# Rsl1 – Regulator of sex limited protein 1, Mus musculus

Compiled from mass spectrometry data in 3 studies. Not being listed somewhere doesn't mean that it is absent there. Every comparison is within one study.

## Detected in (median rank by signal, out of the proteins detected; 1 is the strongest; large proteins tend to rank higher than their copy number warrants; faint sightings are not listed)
- bone marrow inflammatory monocytes | #4600 of 6700 (1 study)

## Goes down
- TLR9 ligand added vs none, in wild-type B cells stimulated with anti-IgM and anti-CD40, in splenic CD23+ B cells from mice, purified and stimulated in vitro: 1.4x (n=4)
- TLR9 ligand added vs none, in Rock1 knockout B cells stimulated with anti-IgM and anti-CD40, in splenic CD23+ B cells from mice, purified and stimulated in vitro: 1.4x (n=4)
- CD3/CD28 stimulation for 48 h vs not stimulated, Foxk1 knockout, in CD8+ T cells from wild-type mice: 2.8x (n=4)